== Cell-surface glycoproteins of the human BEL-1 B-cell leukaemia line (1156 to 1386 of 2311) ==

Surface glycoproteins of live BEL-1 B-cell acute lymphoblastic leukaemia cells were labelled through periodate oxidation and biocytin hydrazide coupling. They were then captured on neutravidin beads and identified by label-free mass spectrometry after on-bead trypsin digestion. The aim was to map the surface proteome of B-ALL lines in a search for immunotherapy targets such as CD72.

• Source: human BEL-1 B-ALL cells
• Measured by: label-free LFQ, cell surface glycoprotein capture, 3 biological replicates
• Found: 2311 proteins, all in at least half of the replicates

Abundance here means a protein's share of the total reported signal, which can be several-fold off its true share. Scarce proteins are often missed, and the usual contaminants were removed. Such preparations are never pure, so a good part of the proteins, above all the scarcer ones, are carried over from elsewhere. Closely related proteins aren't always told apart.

symbol,amount (ppm),detected_in,usual_location
GALNT2,62,3/3,Golgi and secreted
TMT1A,61,3/3,lipid droplet and endoplasmic reticulum
HDHD5,61,3/3,
SLC52A2,61,3/3,cell membrane
AP2M1,61,3/3,cell membrane and membrane
GATAD2B,61,3/3,nucleus and chromosome
MRPL44,61,3/3,mitochondrion
CACHD1,61,3/3,membrane
BLTP1,61,3/3,cell membrane and endoplasmic reticulum
SUCLA2,61,3/3,mitochondrion
HLA-DQB1,60,3/3,cell membrane and endoplasmic reticulum
CTCF,60,3/3,nucleus and nucleoplasm
CS,60,3/3,mitochondrion
FAF2,60,3/3,cytoplasm and lipid droplet
CCDC51,60,3/3,mitochondrion
DNAJA2,60,3/3,membrane
ACSL3,60,3/3,mitochondrion and peroxisome
SORT1,60,3/3,Golgi and endosome membrane
KAT7,60,3/3,nucleus and chromosome
GEMIN4,60,3/3,cytoplasm and nucleus
LETM1,60,3/3,mitochondrion
ARFGEF1,59,3/3,cytoplasm and perinuclear region
CD180,59,3/3,cell membrane
PSME1,59,3/3,
UBA2,59,3/3,cytoplasm and nucleus
STRBP,59,3/3,cytoplasm
RO60,59,3/3,cytoplasm
GNA13,59,3/3,cell membrane and melanosome
RPS6KA3,59,3/3,nucleus and cytoplasm
DCXR,59,3/3,membrane
MEF2C,59,3/3,nucleus and cytoplasm
CENPC,59,3/3,nucleus and chromosome
FZD1,58,3/3,cell membrane
ZNF22,58,3/3,nucleus
STIP1,58,3/3,cytoplasm and nucleus
USO1,58,3/3,cytoplasm and cytosol
UBR5,58,3/3,nucleus and cytoplasm
EEF1B2,58,3/3,
SLFN5,58,3/3,
FASTKD5,58,3/3,mitochondrion
RCL1,58,3/3,nucleus and nucleolus
SNRPA,58,3/3,nucleus
C16orf54,58,2/3,membrane
GSTK1,58,3/3,peroxisome
FCRLA,58,3/3,cytoplasm
CNDP2,57,3/3,cytoplasm
KNTC1,57,3/3,cytoplasm and nucleus
AIFM1,57,3/3,mitochondrion and cytoplasm
WAPL,57,3/3,nucleus and chromosome
ATXN10,57,3/3,cytoplasm and perinuclear region
CALM1,57,3/3,
PPP6C,57,3/3,mitochondrion and cytoplasm
MRPS34,57,3/3,mitochondrion
TARDBP,56,3/3,nucleus and cytoplasm
CD82,56,3/3,cell membrane and cytoplasmic vesicle
RIF1,56,3/3,nucleus and chromosome
ITGAV,56,3/3,cell membrane and cell junction
S1PR4,56,3/3,cell membrane
SUPT6H,56,3/3,nucleus
RAP2C,56,3/3,cytoplasm and recycling endosome membrane
NOLC1,55,3/3,nucleus and nucleolus
TAGLN2,55,3/3,
SURF4,55,3/3,endoplasmic reticulum and Golgi
WDFY4,55,3/3,early endosome and endoplasmic reticulum
CD9,55,3/3,cell membrane and membrane
GBE1,55,3/3,
TYK2,55,3/3,
ACIN1,55,3/3,nucleus and nucleoplasm
ABCA7,55,3/3,cell membrane and Golgi
EIF4G1,55,3/3,cytoplasm and nucleus
EIF2B2,54,3/3,cytoplasm and cytosol
ACADSB,54,3/3,mitochondrion
SRSF1,54,3/3,cytoplasm and nucleus
LMAN1,54,3/3,endoplasmic reticulum and Golgi
ERP44,54,3/3,endoplasmic reticulum
MBOAT7,54,3/3,endoplasmic reticulum
ATP5PB,54,3/3,mitochondrion
AGK,53,3/3,mitochondrion
GNL2,53,3/3,nucleus and nucleolus
PSIP1,53,3/3,nucleus
IL21R,53,3/3,membrane
ETFB,53,3/3,mitochondrion
HAX1,53,3/3,mitochondrion and endoplasmic reticulum
RTN4,53,3/3,endoplasmic reticulum and cell membrane
YME1L1,53,3/3,mitochondrion
FLNB,53,3/3,cytoplasm and cell cortex
ANXA2/ANXA2P2,53,3/3,secreted and extracellular space
LRFN1,53,3/3,membrane and synapse
CHD3,53,3/3,nucleus and pml body
AKR1B1,53,3/3,cytoplasm
TPP2,53,3/3,cytoplasm and nucleus
ACADM,53,3/3,mitochondrion
IFNAR1,53,3/3,cell membrane and late endosome
ALDH5A1,53,3/3,mitochondrion
BUB3,52,3/3,nucleus and chromosome
AIMP1,52,3/3,nucleus and cytoplasm
NUP153,52,3/3,nucleus and nuclear pore complex
SLC29A2,52,3/3,apical cell membrane and basolateral cell membrane
DHX37,52,3/3,nucleus and nucleolus
BLK,52,3/3,cell membrane
ARMT1,52,3/3,
ARID1A,52,3/3,nucleus
ZC3H11A,52,3/3,nucleus
OXA1L,52,3/3,mitochondrion
GPX1,52,3/3,cytoplasm and mitochondrion
TMED9,52,3/3,endoplasmic reticulum and Golgi
UGT3A2,52,3/3,membrane
ACAD9,51,3/3,mitochondrion
TST,51,3/3,mitochondrion
FXR1,51,3/3,cytoplasm and cytoplasmic ribonucleoprotein granule
SFXN2,51,3/3,mitochondrion
SFXN4,51,3/3,mitochondrion
MRPL4,51,3/3,mitochondrion
UGGT1,51,3/3,endoplasmic reticulum
NCAPG2,51,3/3,nucleus
RPL23A,51,3/3,cytoplasm and nucleus
GNA15,51,3/3,
HCLS1,51,3/3,membrane and cytoplasm
AGPAT5,50,3/3,endoplasmic reticulum and nucleus
IPO4,50,3/3,cytoplasm and nucleus
DDX6,50,3/3,cytoplasm and p-body
ITFG1,50,3/3,secreted and membrane
ST13/ST13P4/ST13P5,50,3/3,cytoplasm
ATIC,50,3/3,cytoplasm and cytosol
HSD17B11,50,3/3,endoplasmic reticulum and lipid droplet
NEK7,50,3/3,nucleus and cytoplasm
NSA2,50,3/3,nucleus and nucleolus
SEMA4A,50,3/3,cell membrane
SLC7A11,49,3/3,cell membrane and cell projection
MESD,49,3/3,endoplasmic reticulum
RCSD1,49,3/3,
NIPSNAP1,49,2/3,mitochondrion
SIGLEC10,49,3/3,cell membrane and secreted
KIF2A,49,3/3,cytoplasm and cytoskeleton
BOP1,49,3/3,nucleus and nucleolus
CTSC,49,3/3,lysosome
KIF5B,49,3/3,cytoplasm and cytoskeleton
TNFRSF13C,49,3/3,membrane
DEK,49,3/3,nucleus
RAB34,49,3/3,cytoplasm and Golgi
COX6C,48,3/3,mitochondrion
SF3A2,48,3/3,nucleus
UTP18,48,3/3,nucleus and nucleolus
NCBP1,48,3/3,nucleus and cytoplasm
CBX5,48,3/3,nucleus and chromosome
SRSF6,48,3/3,nucleus
MAP2K1,48,3/3,cytoplasm and cytoskeleton
COPE,48,3/3,cytoplasm and Golgi
NDUFS4,48,3/3,mitochondrion
CLEC2B,47,3/3,cell membrane and Golgi
VAPA,47,3/3,endoplasmic reticulum and cell membrane
PLCG2,47,3/3,membrane raft
LMNB2,47,3/3,nucleus
PDLIM1,47,3/3,cytoplasm and cytoskeleton
RBBP7,47,3/3,nucleus
CDK11B/CDK11A,47,3/3,cytoplasm and nucleus
MTPN,47,3/3,cytoplasm and nucleus
WASHC4,47,3/3,early endosome
PRMT5,47,3/3,cytoplasm and nucleus
JAM2,46,3/3,cell membrane and cell junction
RARS2,46,3/3,mitochondrion
SATB1,46,3/3,nucleus and pml body
FH,46,3/3,mitochondrion and cytoplasm
ACAP1,46,3/3,recycling endosome membrane
TOMM40,46,3/3,mitochondrion
LYAR,46,3/3,nucleus and nucleolus
MRPL21,46,3/3,mitochondrion
ACOT7,46,3/3,cytoplasm and cytosol
TP53RK,46,3/3,cytoplasm and nucleus
ACTR3,46,3/3,cytoplasm and cytoskeleton
EIF3G,45,3/3,cytoplasm and nucleus
MTDH,45,3/3,endoplasmic reticulum and nucleus
SNU13,45,3/3,nucleus and nucleolus
IL6ST,45,3/3,cell membrane and secreted
ZFR,45,3/3,nucleus and cytoplasm
MRPL49,45,3/3,mitochondrion
PDLIM7,45,3/3,cytoplasm and cytoskeleton
NIPBL,45,3/3,nucleus and chromosome
PSMD13,45,3/3,
DIP2B,45,3/3,cell projection and dendrite
CERS2,45,2/3,endoplasmic reticulum
MRPL3,45,3/3,mitochondrion
AP1M1,45,3/3,Golgi and cytoplasmic vesicle
TGOLN2,44,3/3,cell membrane and Golgi
ITM2C,44,3/3,lysosome and cell membrane
DCK,44,3/3,nucleus
BPTF,44,3/3,cytoplasm and nucleus
DRG1,44,3/3,nucleus and cytoplasm
MRPS30,44,3/3,mitochondrion
CWC22,44,3/3,nucleus
RBMX/RBMXL1,44,3/3,nucleus
AP2A1,44,3/3,cell membrane and membrane
CSNK2A3/CSNK2A1,44,3/3,
NEK9,44,3/3,cytoplasm and nucleus
SEPTIN7,44,3/3,cytoplasm and chromosome
SORL1,44,2/3,Golgi and endosome membrane
COMT,44,3/3,cytoplasm and cell membrane
EIF2B5,43,3/3,cytoplasm and cytosol
DOCK10,43,3/3,nucleus and cytoplasm
PABPC4,43,3/3,cytoplasm
MDC1,43,3/3,nucleus and chromosome
VPREB1,43,3/3,endoplasmic reticulum
TMEM87A,43,3/3,cell membrane and Golgi
CD63,43,3/3,cell membrane and lysosome
PSMD14,43,3/3,
PYCR1,43,3/3,mitochondrion
TRRAP,43,3/3,nucleus
PSMA5,43,3/3,cytoplasm and nucleus
RAB9A,43,3/3,cell membrane and endoplasmic reticulum
MRPS31,43,3/3,mitochondrion
EFR3A,43,3/3,cell membrane and cytoplasm
GPX7,43,2/3,secreted
ZNF622,43,3/3,cytoplasm and nucleus
TIMM23/TIMM23B,43,3/3,mitochondrion
IPO11,43,3/3,cytoplasm and nucleus
TK1,43,3/3,cytoplasm
PPP6R1,42,3/3,cytoplasm
SDAD1,42,3/3,nucleus and nucleolus
HLTF,42,3/3,cytoplasm and nucleus
EFNB1,42,3/3,cell membrane and membrane raft
RAB35,42,3/3,cell membrane and membrane
POLRMT,42,3/3,mitochondrion
IPO9,42,3/3,cytoplasm and nucleus
ADA2,42,3/3,secreted
COX5B,42,3/3,mitochondrion
MRE11,42,3/3,nucleus and chromosome
BAG2,42,3/3,
PTPMT1,42,3/3,mitochondrion
PTTG1IP,42,3/3,membrane and cytoplasm
JAK3,42,3/3,endomembrane system and cytoplasm
NARS1,41,3/3,cytoplasm